**Proteome of rabbit adipose-derived mesenchymal stem cells at day 1 of culture (rows 1–297 of 1787)**

Mesenchymal stem cells isolated from rabbit fat were pelleted and cultured, and this sample is the day-1 control taken before any chondrogenic differentiation. The cells were washed, fixed in paraformaldehyde and digested with trypsin, and proteins were identified by nano-flow LC-MS/MS. The work supports a rabbit model in which differentiated fat-derived stem cells could be injected to bulk up a paralysed vocal fold.

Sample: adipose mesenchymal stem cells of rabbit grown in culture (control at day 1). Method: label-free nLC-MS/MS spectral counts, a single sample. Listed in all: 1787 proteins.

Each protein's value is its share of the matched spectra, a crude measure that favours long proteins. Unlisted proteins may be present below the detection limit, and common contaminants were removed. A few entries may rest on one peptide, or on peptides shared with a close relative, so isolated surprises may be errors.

gene name	protein	organism	amount (%)
ACTB/ACTG1	Actin, cytoplasmic 1	Bos taurus	1
DYNC1H1	Cytoplasmic dynein 1 heavy chain 1	Homo sapiens	0.82
MYH9	Myosin-9	Homo sapiens	0.81
FLNA	Filamin-A	Homo sapiens	0.63
EEF1A1	Elongation factor 1-alpha 1	Oryctolagus cuniculus	0.58
PKM	Pyruvate kinase PKM	Oryctolagus cuniculus	0.52
MYH10	Myosin-10	Homo sapiens	0.51
CLTC	Clathrin heavy chain 1	Bos taurus	0.49
HSP90AA1	Heat shock protein HSP 90-alpha	Homo sapiens	0.46
TLN1	Talin-1	Homo sapiens	0.44
EEF2	Elongation factor 2	Homo sapiens	0.44
GAPDH	Glyceraldehyde-3-phosphate dehydrogenase	Oryctolagus cuniculus	0.44
COL12A1	Collagen alpha-1(XII) chain	Homo sapiens	0.43
TUBB4B	Tubulin beta-4B chain	Bos taurus	0.43
PLEC	Plectin	Homo sapiens	0.38
HSPA8	Heat shock cognate 71 kDa protein	Homo sapiens	0.36
COPA	Coatomer subunit alpha	Homo sapiens	0.33
LRP1	Prolow-density lipoprotein receptor-related protein 1	Homo sapiens	0.32
VIM	Vimentin	Homo sapiens	0.32
P4HB	Protein disulfide-isomerase	Oryctolagus cuniculus	0.29
HSP90B1	Endoplasmin	Oryctolagus cuniculus	0.28
GCN1	Stalled ribosome sensor GCN1	Homo sapiens	0.28
PRPF8	Pre-mRNA-processing-splicing factor 8	Homo sapiens	0.26
HSPA5	Endoplasmic reticulum chaperone BiP	Homo sapiens	0.26
FN1	Fibronectin	Bos taurus	0.26
PSMD2	26S proteasome non-ATPase regulatory subunit 2	Bos taurus	0.25
MYOF	Myoferlin	Homo sapiens	0.25
ATP5F1B	ATP synthase F(1) complex subunit beta, mitochondrial	Homo sapiens	0.25
HUWE1	E3 ubiquitin-protein ligase HUWE1	Homo sapiens	0.25
UBA1	Ubiquitin-like modifier-activating enzyme 1	Oryctolagus cuniculus	0.25
LMNA	Prelamin-A/C	Homo sapiens	0.25
SERPINH1	Serpin H1	Bos taurus	0.24
IQGAP1	Ras GTPase-activating-like protein IQGAP1	Homo sapiens	0.24
SPTBN1	Spectrin beta chain, non-erythrocytic 1	Homo sapiens	0.23
COPB1	Coatomer subunit beta	Homo sapiens	0.23
MYO1C	Unconventional myosin-Ic	Homo sapiens	0.23
HNRNPU	Heterogeneous nuclear ribonucleoprotein U	Homo sapiens	0.23
SHMT2	Serine hydroxymethyltransferase, mitochondrial	Oryctolagus cuniculus	0.22
ATP5F1A	ATP synthase F(1) complex subunit alpha, mitochondrial	Homo sapiens	0.22
EIF4A1	Eukaryotic initiation factor 4A-I	Oryctolagus cuniculus	0.22
ATP1A1	Sodium/potassium-transporting ATPase subunit alpha-1	Oryctolagus cuniculus	0.22
SNRNP200	U5 small nuclear ribonucleoprotein 200 kDa helicase	Homo sapiens	0.22
HDLBP	Vigilin	Homo sapiens	0.22
CKB	Creatine kinase B-type	Oryctolagus cuniculus	0.21
USP9X	Ubiquitin carboxyl-terminal hydrolase 9X	Homo sapiens	0.21
COPG1	Coatomer subunit gamma-1	Homo sapiens	0.21
FLNB	Filamin-B	Homo sapiens	0.2
COL1A1	Collagen alpha-1(I) chain	Bos taurus	0.2
PDIA3	Protein disulfide-isomerase A3	Homo sapiens	0.2
GSN	Gelsolin	Bos taurus	0.19
HSPD1	60 kDa heat shock protein, mitochondrial	Homo sapiens	0.19
P4HA1	Prolyl 4-hydroxylase subunit alpha-1	Homo sapiens	0.19
DDX3X	ATP-dependent RNA helicase DDX3X	Homo sapiens	0.19
CSDE1	Cold shock domain-containing protein E1	Homo sapiens	0.19
MATR3	Matrin-3	Homo sapiens	0.18
GLG1	Golgi apparatus protein 1	Homo sapiens	0.18
C3	Complement C3	Bos taurus	0.18
KPNB1	Importin subunit beta-1	Homo sapiens	0.18
EIF3A	Eukaryotic translation initiation factor 3 subunit A	Homo sapiens	0.18
CSE1L	Exportin-2	Homo sapiens	0.18
COL3A1	Collagen alpha-1(III) chain	Homo sapiens	0.18
ANXA2	Annexin A2	Bos taurus	0.18
WDR1	WD repeat-containing protein 1	Homo sapiens	0.18
PLA2G4A	Cytosolic phospholipase A2	Oryctolagus cuniculus	0.17
RPN1	Dolichyl-diphosphooligosaccharide--protein glycosyltransferase subunit 1	Homo sapiens	0.17
HSPA9	Stress-70 protein, mitochondrial	Bos taurus	0.17
PSMD1	26S proteasome non-ATPase regulatory subunit 1	Homo sapiens	0.17
HSP90AB1	Heat shock protein HSP 90-beta	Homo sapiens	0.17
KIF5B	Kinesin-1 heavy chain	Homo sapiens	0.17
ACTN1	Alpha-actinin-1	Bos taurus	0.17
ANXA6	Annexin A6	Homo sapiens	0.17
RPL3	Large ribosomal subunit protein uL3	Homo sapiens	0.17
RPS3	Small ribosomal subunit protein uS3	Bos taurus	0.17
RPS3A	Small ribosomal subunit protein eS1	Bos taurus	0.17
P62803	Histone H4	Bos taurus	0.17
GAPDH	Glyceraldehyde-3-phosphate dehydrogenase	Bos taurus	0.16
HNRNPM	Heterogeneous nuclear ribonucleoprotein M	Homo sapiens	0.16
ATP2A2	Sarcoplasmic/endoplasmic reticulum calcium ATPase 2	Oryctolagus cuniculus	0.16
CANX	Calnexin	Homo sapiens	0.16
EEF1G	Elongation factor 1-gamma	Oryctolagus cuniculus	0.16
CALR	Calreticulin	Oryctolagus cuniculus	0.16
ALDH18A1	Delta-1-pyrroline-5-carboxylate synthase	Homo sapiens	0.16
PGK1	Phosphoglycerate kinase 1	Homo sapiens	0.16
CCT6	T-complex protein 1 subunit zeta	Oryctolagus cuniculus	0.16
EPRS1	Bifunctional glutamate/proline--tRNA ligase	Homo sapiens	0.16
UBR4	E3 ubiquitin-protein ligase UBR4	Homo sapiens	0.15
VCP	Transitional endoplasmic reticulum ATPase	Bos taurus	0.15
PABPC1	Polyadenylate-binding protein 1	Bos taurus	0.15
CCT3	T-complex protein 1 subunit gamma	Homo sapiens	0.15
RPS4	Small ribosomal subunit protein eS4	Bos taurus	0.15
CCT2	T-complex protein 1 subunit beta	Homo sapiens	0.15
RACK1	Small ribosomal subunit protein RACK1	Bos taurus	0.15
HNRNPK	Heterogeneous nuclear ribonucleoprotein K	Oryctolagus cuniculus	0.15
P02081	Hemoglobin fetal subunit beta	Bos taurus	0.15
CCT7	T-complex protein 1 subunit eta	Bos taurus	0.15
CCT4	T-complex protein 1 subunit delta	Homo sapiens	0.15
ANXA1	Annexin A1	Oryctolagus cuniculus	0.15
ACLY	ATP-citrate synthase	Homo sapiens	0.15
CAD	Multifunctional protein CAD	Homo sapiens	0.15
SF3B3	Splicing factor 3B subunit 3	Bos taurus	0.14
PSMD3	26S proteasome non-ATPase regulatory subunit 3	Homo sapiens	0.14
GFPT1	Glutamine--fructose-6-phosphate aminotransferase [isomerizing] 1	Homo sapiens	0.14
IPO7	Importin-7	Homo sapiens	0.14
CCT5	T-complex protein 1 subunit epsilon	Homo sapiens	0.14
RPL4	Large ribosomal subunit protein uL4	Bos taurus	0.14
PPIA	Peptidyl-prolyl cis-trans isomerase A	Oryctolagus cuniculus	0.14
PSMC4	26S proteasome regulatory subunit 6B	Bos taurus	0.14
CALU	Calumenin	Oryctolagus cuniculus	0.14
EIF4G1	Eukaryotic translation initiation factor 4 gamma 1	Homo sapiens	0.14
EHD1	EH domain-containing protein 1	Homo sapiens	0.14
DDX17	Probable ATP-dependent RNA helicase DDX17	Homo sapiens	0.14
PFKP	ATP-dependent 6-phosphofructokinase, platelet type	Oryctolagus cuniculus	0.14
SLC3A2	Amino acid transporter heavy chain SLC3A2	Oryctolagus cuniculus	0.14
PSMC2	26S proteasome regulatory subunit 7	Bos taurus	0.14
RPL15	Large ribosomal subunit protein eL15	Bos taurus	0.14
PCBP1	Poly(rC)-binding protein 1	Oryctolagus cuniculus	0.14
MACF1	Microtubule-actin cross-linking factor 1, isoforms 1/2/3/4/5	Homo sapiens	0.14
GPD2	Glycerol-3-phosphate dehydrogenase, mitochondrial	Homo sapiens	0.13
SLC25A5	ADP/ATP translocase 2	Bos taurus	0.13
HNRNPF	Heterogeneous nuclear ribonucleoprotein F	Bos taurus	0.13
SFPQ	Splicing factor, proline- and glutamine-rich	Homo sapiens	0.13
EIF3C	Eukaryotic translation initiation factor 3 subunit C	Homo sapiens	0.13
USO1	General vesicular transport factor p115	Bos taurus	0.13
VDAC1	Non-selective voltage-gated ion channel VDAC1	Oryctolagus cuniculus	0.13
FKBP4	Peptidyl-prolyl cis-trans isomerase FKBP4	Oryctolagus cuniculus	0.13
EFTUD2	116 kDa U5 small nuclear ribonucleoprotein component	Bos taurus	0.13
SND1	Staphylococcal nuclease domain-containing protein 1	Bos taurus	0.13
POR	NADPH--cytochrome P450 reductase	Oryctolagus cuniculus	0.13
HYOU1	Hypoxia up-regulated protein 1	Homo sapiens	0.13
TUFM	Elongation factor Tu, mitochondrial	Bos taurus	0.13
EIF5A	Eukaryotic translation initiation factor 5A-1	Bos taurus	0.13
NONO	Non-POU domain-containing octamer-binding protein	Homo sapiens	0.13
XPO1	Exportin-1	Homo sapiens	0.13
COL1A2	Collagen alpha-2(I) chain	Homo sapiens	0.13
PPP2R1A	Serine/threonine-protein phosphatase 2A 65 kDa regulatory subunit A alpha isoform	Homo sapiens	0.13
FERMT2	Fermitin family homolog 2	Homo sapiens	0.13
SF3B1	Splicing factor 3B subunit 1	Homo sapiens	0.13
UPF1	Regulator of nonsense transcripts 1	Homo sapiens	0.13
NNT	NAD(P) transhydrogenase, mitochondrial	Bos taurus	0.13
EHD2	EH domain-containing protein 2	Homo sapiens	0.12
DARS1	Aspartate--tRNA ligase, cytoplasmic	Homo sapiens	0.12
ALDH1L2	Mitochondrial 10-formyltetrahydrofolate dehydrogenase	Homo sapiens	0.12
VDAC2	Non-selective voltage-gated ion channel VDAC2	Oryctolagus cuniculus	0.12
AARS1	Alanine--tRNA ligase, cytoplasmic	Homo sapiens	0.12
DDX39B	Spliceosome RNA helicase DDX39B	Homo sapiens	0.12
LDHA	L-lactate dehydrogenase A chain	Oryctolagus cuniculus	0.12
IDH2	Isocitrate dehydrogenase [NADP], mitochondrial	Bos taurus	0.12
SMARCA5	SWI/SNF-related matrix-associated actin-dependent regulator of chromatin subfamily A member 5	Homo sapiens	0.12
CCT8	T-complex protein 1 subunit theta	Homo sapiens	0.12
EIF5B	Eukaryotic translation initiation factor 5B	Homo sapiens	0.12
TNPO1	Transportin-1	Homo sapiens	0.12
HK1	Hexokinase-1	Homo sapiens	0.12
RPL7A	Large ribosomal subunit protein eL8	Homo sapiens	0.11
ARCN1	Coatomer subunit delta	Bos taurus	0.11
PTGS2	Prostaglandin G/H synthase 2	Oryctolagus cuniculus	0.11
ALDOA	Fructose-bisphosphate aldolase A	Oryctolagus cuniculus	0.11
STAT3	Signal transducer and activator of transcription 3	Homo sapiens	0.11
SYNCRIP	Heterogeneous nuclear ribonucleoprotein Q	Homo sapiens	0.11
VPS35	Vacuolar protein sorting-associated protein 35	Homo sapiens	0.11
TOP2B	DNA topoisomerase 2-beta	Homo sapiens	0.11
CHD4	Chromodomain-helicase-DNA-binding protein 4	Homo sapiens	0.11
P84227	Histone H3.2	Bos taurus	0.11
P4HA2	Prolyl 4-hydroxylase subunit alpha-2	Homo sapiens	0.11
RAB1A	Ras-related protein Rab-1A	Homo sapiens	0.11
THRAP3	Thyroid hormone receptor-associated protein 3	Homo sapiens	0.11
ARHGAP1	Rho GTPase-activating protein 1	Homo sapiens	0.11
HSPA4	Heat shock 70 kDa protein 4	Homo sapiens	0.11
AHNAK	Neuroblast differentiation-associated protein AHNAK	Homo sapiens	0.11
MCM6	DNA replication licensing factor MCM6	Homo sapiens	0.11
USP7	Ubiquitin carboxyl-terminal hydrolase 7	Homo sapiens	0.11
ACACA	Acetyl-CoA carboxylase 1	Homo sapiens	0.11
UGDH	UDP-glucose 6-dehydrogenase	Homo sapiens	0.11
SEPTIN7	Septin-7	Bos taurus	0.11
RPL17	Large ribosomal subunit protein uL22	Bos taurus	0.11
PTBP1	Polypyrimidine tract-binding protein 1	Bos taurus	0.11
MYL12A	Myosin regulatory light chain 12A	Bos taurus	0.11
GNAI2	Guanine nucleotide-binding protein G(i) subunit alpha-2	Homo sapiens	0.11
ENO1	Alpha-enolase	Bos taurus	0.11
DDOST	Dolichyl-diphosphooligosaccharide--protein glycosyltransferase 48 kDa subunit	Bos taurus	0.11
SEPTIN2	Septin-2	Homo sapiens	0.11
RPL5	Large ribosomal subunit protein uL18	Homo sapiens	0.11
RUVBL1	RuvB-like 1	Homo sapiens	0.11
RPL7	Large ribosomal subunit protein uL30	Homo sapiens	0.11
PDCD6IP	Programmed cell death 6-interacting protein	Homo sapiens	0.11
GYS1	Glycogen [starch] synthase, muscle	Oryctolagus cuniculus	0.11
MAP2K1	Dual specificity mitogen-activated protein kinase kinase 1	Oryctolagus cuniculus	0.11
DDX1	ATP-dependent RNA helicase DDX1	Bos taurus	0.11
RRM1	Ribonucleoside-diphosphate reductase large subunit	Homo sapiens	0.11
OGDH	2-oxoglutarate dehydrogenase complex component E1	Bos taurus	0.11
SPTAN1	Spectrin alpha chain, non-erythrocytic 1	Homo sapiens	0.11
PSMD13	26S proteasome non-ATPase regulatory subunit 13	Bos taurus	0.1
RPS2	Small ribosomal subunit protein uS5	Bos taurus	0.1
MVP	Major vault protein	Homo sapiens	0.1
EIF2S3	Eukaryotic translation initiation factor 2 subunit 3	Bos taurus	0.1
PSMD11	26S proteasome non-ATPase regulatory subunit 11	Bos taurus	0.1
TCP1	T-complex protein 1 subunit alpha	Bos taurus	0.1
STT3A	Dolichyl-diphosphooligosaccharide--protein glycosyltransferase subunit STT3A	Homo sapiens	0.1
FXR1	RNA-binding protein FXR1	Bos taurus	0.1
PSMC5	26S proteasome regulatory subunit 8	Bos taurus	0.1
RPL10	Large ribosomal subunit protein uL16	Homo sapiens	0.097
TPM2	Tropomyosin beta chain	Oryctolagus cuniculus	0.097
ACTR3	Actin-related protein 3	Bos taurus	0.097
SEC61A1	Protein transport protein Sec61 subunit alpha isoform 1	Bos taurus	0.097
MACROH2A1	Core histone macro-H2A.1	Homo sapiens	0.097
RPLP0	Large ribosomal subunit protein uL10	Bos taurus	0.097
RPL6	Large ribosomal subunit protein eL6	Homo sapiens	0.097
ERO1A	ERO1-like protein alpha	Homo sapiens	0.097
GDI2	Rab GDP dissociation inhibitor beta	Bos taurus	0.097
CLIC4	Chloride intracellular channel protein 4	Homo sapiens	0.097
SPARC	SPARC	Oryctolagus cuniculus	0.097
RPS8	Small ribosomal subunit protein eS8	Bos taurus	0.097
RPS15A	Small ribosomal subunit protein uS8	Bos taurus	0.097
RPL10A	Large ribosomal subunit protein uL1	Bos taurus	0.097
NPM1	Nucleophosmin	Homo sapiens	0.097
H2BC12	Histone H2B type 1-K	Bos taurus	0.097
STRAP	Serine-threonine kinase receptor-associated protein	Homo sapiens	0.097
IARS1	Isoleucine--tRNA ligase, cytoplasmic	Homo sapiens	0.097
PSMC1	26S proteasome regulatory subunit 4	Homo sapiens	0.097
BZW1	eIF5-mimic protein 2	Homo sapiens	0.097
PHB1	Prohibitin 1	Bos taurus	0.097
DDX46	Probable ATP-dependent RNA helicase DDX46	Homo sapiens	0.097
PSMD12	26S proteasome non-ATPase regulatory subunit 12	Homo sapiens	0.097
DNAJC13	DnaJ homolog subfamily C member 13	Homo sapiens	0.097
SEC31A	Protein transport protein Sec31A	Homo sapiens	0.097
CNOT1	CCR4-NOT transcription complex subunit 1	Homo sapiens	0.097
NUP155	Nuclear pore complex protein Nup155	Homo sapiens	0.097
TARS1	Threonine--tRNA ligase 1, cytoplasmic	Bos taurus	0.097
DHX15	ATP-dependent RNA helicase DHX15	Homo sapiens	0.097
RPS6KA3	Ribosomal protein S6 kinase alpha-3	Homo sapiens	0.097
IMPDH2	Inosine-5'-monophosphate dehydrogenase 2	Bos taurus	0.097
STIP1	Stress-induced-phosphoprotein 1	Bos taurus	0.097
PHB2	Prohibitin-2	Homo sapiens	0.097
PA2G4	Proliferation-associated protein 2G4	Homo sapiens	0.097
UGT1	UDP-glucuronosyltransferase 1A6	Oryctolagus cuniculus	0.092
GJA1	Gap junction alpha-1 protein	Oryctolagus cuniculus	0.092
RPS11	Small ribosomal subunit protein uS17	Bos taurus	0.092
HNRNPA3	Heterogeneous nuclear ribonucleoprotein A3	Homo sapiens	0.092
RPSA	Small ribosomal subunit protein uS2	Bos taurus	0.092
EEF1D	Elongation factor 1-delta	Oryctolagus cuniculus	0.092
ABCE1	ATP-binding cassette sub-family E member 1	Homo sapiens	0.092
HNRNPH1	Heterogeneous nuclear ribonucleoprotein H	Homo sapiens	0.092
ARPC2	Actin-related protein 2/3 complex subunit 2	Bos taurus	0.092
PLOD1	Procollagen-lysine,2-oxoglutarate 5-dioxygenase 1	Bos taurus	0.092
PSMD6	26S proteasome non-ATPase regulatory subunit 6	Homo sapiens	0.092
NOMO3/NOMO1/NOMO2	BOS complex subunit NOMO3	Homo sapiens	0.092
SEC23A	Protein transport protein Sec23A	Bos taurus	0.092
NUP93	Nuclear pore complex protein Nup93	Bos taurus	0.092
NSF	Vesicle-fusing ATPase	Homo sapiens	0.092
LMNB1	Lamin-B1	Homo sapiens	0.092
NOP56	Nucleolar protein 56	Homo sapiens	0.092
PSMC3	26S proteasome regulatory subunit 6A	Homo sapiens	0.092
PRKAR1A	cAMP-dependent protein kinase type I-alpha regulatory subunit	Homo sapiens	0.092
IPO5	Importin-5	Homo sapiens	0.088
PGAM1	Phosphoglycerate mutase 1	Homo sapiens	0.088
RPS5	Small ribosomal subunit protein uS7	Bos taurus	0.088
ACO2	Aconitate hydratase, mitochondrial	Bos taurus	0.088
HNRNPL	Heterogeneous nuclear ribonucleoprotein L	Homo sapiens	0.088
GLS	Glutaminase kidney isoform, mitochondrial	Homo sapiens	0.088
ILK	Scaffold protein ILK	Bos taurus	0.088
ACSL4	Long-chain-fatty-acid--CoA ligase 4	Homo sapiens	0.088
RUVBL2	RuvB-like 2	Bos taurus	0.088
RPL9	Large ribosomal subunit protein uL6	Bos taurus	0.088
PYGB	Glycogen phosphorylase, brain form	Homo sapiens	0.088
ATP2B1	Plasma membrane calcium-transporting ATPase 1	Homo sapiens	0.088
TPR	Nucleoprotein TPR	Homo sapiens	0.088
DNM1L	Dynamin-1-like protein	Bos taurus	0.088
ATP6V1A	V-type proton ATPase catalytic subunit A	Bos taurus	0.088
EIF3L	Eukaryotic translation initiation factor 3 subunit L	Bos taurus	0.088
TRIM28	Transcription intermediary factor 1-beta	Homo sapiens	0.088
LARS1	Leucine--tRNA ligase, cytoplasmic	Homo sapiens	0.088
DHX9	ATP-dependent RNA helicase A	Homo sapiens	0.088
MCM2	DNA replication licensing factor MCM2	Homo sapiens	0.083
RPL13A	Large ribosomal subunit protein uL13	Bos taurus	0.083
RCN1	Reticulocalbin-1	Homo sapiens	0.083
EIF3I	Eukaryotic translation initiation factor 3 subunit I	Homo sapiens	0.083
PSMD7	26S proteasome non-ATPase regulatory subunit 7	Homo sapiens	0.083
YWHAQ	14-3-3 protein theta	Bos taurus	0.083
ARPC1B	Actin-related protein 2/3 complex subunit 1B	Homo sapiens	0.083
PSMC6	26S proteasome regulatory subunit 10B	Bos taurus	0.083
PSMD14	26S proteasome non-ATPase regulatory subunit 14	Homo sapiens	0.083
YARS1	Tyrosine--tRNA ligase, cytoplasmic	Bos taurus	0.083
NARS1	Asparagine--tRNA ligase, cytoplasmic	Homo sapiens	0.083
COL5A2	Collagen alpha-2(V) chain	Homo sapiens	0.083
CAND1	Cullin-associated NEDD8-dissociated protein 1	Bos taurus	0.083
CYFIP1	Cytoplasmic FMR1-interacting protein 1	Homo sapiens	0.083
GSPT1	Eukaryotic peptide chain release factor GTP-binding subunit ERF3A	Homo sapiens	0.083
PFKL	ATP-dependent 6-phosphofructokinase, liver type	Bos taurus	0.083
ITGAV	Integrin alpha-V	Homo sapiens	0.083
GLUD1	Glutamate dehydrogenase 1, mitochondrial	Homo sapiens	0.083
USP5	Ubiquitin carboxyl-terminal hydrolase 5	Homo sapiens	0.083
RPS9	Small ribosomal subunit protein uS4	Bos taurus	0.083
TMED2	Transmembrane emp24 domain-containing protein 2	Homo sapiens	0.079
PARVA	Alpha-parvin	Homo sapiens	0.079
RHOA	Transforming protein RhoA	Bos taurus	0.079
FKBP9	Peptidyl-prolyl cis-trans isomerase FKBP9	Homo sapiens	0.079
ILF2	Interleukin enhancer-binding factor 2	Homo sapiens	0.079
PPIB	Peptidyl-prolyl cis-trans isomerase B	Homo sapiens	0.079

Cytoskeletal and motor proteins lead the list (actin, non-muscle myosins 9 and 10, filamins, talin, cytoplasmic dynein), as expected for adherent fibroblast-like cells. Matrix and secretory-pathway proteins are also prominent: collagens XII and I, fibronectin, the collagen chaperone serpin H1, protein disulfide-isomerases, BiP and the COPI coat subunits. Values are each protein's share of all spectral counts in the sample, not absolute amounts, and very large proteins such as dynein heavy chain and plectin may rank higher than their molar abundance warrants.